# At4g15620 (CASP-like protein 1E2), Arabidopsis thaliana

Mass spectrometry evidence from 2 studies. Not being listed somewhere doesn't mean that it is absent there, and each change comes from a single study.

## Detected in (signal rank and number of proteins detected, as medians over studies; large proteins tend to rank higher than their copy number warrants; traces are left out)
* seed	no. 1200 of 7800 (1 study)

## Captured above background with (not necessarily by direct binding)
* streptavidin pull-downs from 7-day-old Arabidopsis thaliana seedlings expressing TurboID-Venus-ROP6 vs streptavidin pull-downs from 7-day-old Arabidopsis thaliana seedlings expressing TurboID-YFP | TurboID-ROP6 pull-down vs TurboID-YFP alone, both mock-treated | 6.7x (n=3)
* streptavidin pull-downs from 7-day-old Arabidopsis thaliana seedlings expressing TurboID-Venus-ROP6 vs streptavidin pull-downs from 7-day-old Arabidopsis thaliana seedlings expressing TurboID-YFP | TurboID-ROP6 pull-down vs TurboID-YFP alone, both IAA-treated | 4.9x (n=3)